**Phospholipase (LPU83_2411) in Rhizobium favelukesii**

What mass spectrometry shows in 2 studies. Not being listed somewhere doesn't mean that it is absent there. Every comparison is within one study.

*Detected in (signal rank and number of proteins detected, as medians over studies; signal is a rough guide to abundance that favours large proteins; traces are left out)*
* cultured cells	rank 780 of 3300 (1 study)

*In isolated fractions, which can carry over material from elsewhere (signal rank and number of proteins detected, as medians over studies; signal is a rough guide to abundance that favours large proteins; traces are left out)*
* cultured cells, culture medium	rank 280 of 1000 (1 study)
* cultured cells, membranes	rank 560 of 2800 (1 study)